== Arabidopsis thaliana Probable UDP-arabinopyranose mutase 4 (RGP4) ==

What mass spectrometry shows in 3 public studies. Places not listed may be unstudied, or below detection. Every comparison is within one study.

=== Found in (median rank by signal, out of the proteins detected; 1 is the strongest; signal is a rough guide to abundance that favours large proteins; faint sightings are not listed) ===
- seed: #2200 of 7800 (1 study)
- seedling: #3500 of 5000 (1 study)

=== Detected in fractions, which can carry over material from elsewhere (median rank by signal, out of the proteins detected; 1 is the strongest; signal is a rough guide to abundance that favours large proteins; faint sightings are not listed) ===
- seed, monosomes: #1100 of 6300 (1 study)
- seed, polysomes: #1600 of 6400 (1 study)

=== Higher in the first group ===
- whole seedlings of Arabidopsis thaliana Col-0 grown 3 days in the dark; 72 h white light vs 0 h (etiolated): 2.5x (n=3)
- whole seedlings of Arabidopsis thaliana Col-0 grown 3 days in the dark; 96 h white light vs 0 h (etiolated): 2.6x (n=3)

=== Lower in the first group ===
- seeds of Arabidopsis thaliana accession Cvi-0 vs seeds of Arabidopsis thaliana accession Col-0; Cvi-0 vs Col-0, imbibed seeds, polysomal fraction: 2.7x (n=3)